# Armc9 (LisH domain-containing protein ARMC9), Rattus norvegicus

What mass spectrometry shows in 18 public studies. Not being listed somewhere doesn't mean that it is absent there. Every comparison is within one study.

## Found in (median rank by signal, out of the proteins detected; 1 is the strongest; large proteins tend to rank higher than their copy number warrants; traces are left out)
spermatids [no. 1600 of 4200 (1 study)]
spinal cord [no. 2000 of 6200 (3 studies, 1200 to 3800)]
spermatocytes [no. 1700 of 4300 (1 study)]
neurointermediate lobe of pituitary [no. 2600 of 7400 (2 studies, 2500 to 2600)]
heart primordium [no. 2700 of 7200 (1 study)]
PC12 cells [no. 1800 of 2900 (2 studies, 1300 to 2300)]
cultured neuronal cells [no. 3200 of 6300 (1 study)]
primitive heart tube [no. 3500 of 7100 (1 study)]
lateral septum [no. 2600 of 3800 (1 study)]
frontal cortex [no. 3800 of 6700 (1 study)]
Sertoli cells [no. 3100 of 4400 (1 study)]
kidney [no. 4700 of 7600 (2 studies, 4000 to 5400)]
bone marrow mesenchymal stromal cells [no. 5000 of 7300 (1 study)]
INS-1E cells [no. 6200 of 10000 (1 study)]

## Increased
Tbx18 transduction vs GFP transduction, in neonatal rat ventricular myocytes in culture: 1.4× (n=5)

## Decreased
thapsigargin 200 nM (16 h) vs untreated, in rat INS-1E insulinoma cells: 1.4× (n=2)
thapsigargin 200 nM (24 h) vs untreated, in rat INS-1E insulinoma cells: 1.4× (n=2)

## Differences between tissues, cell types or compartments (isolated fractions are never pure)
cytoplasm vs total lysate, in Rattus norvegicus INS-1E cells: 1.6× higher (n=3)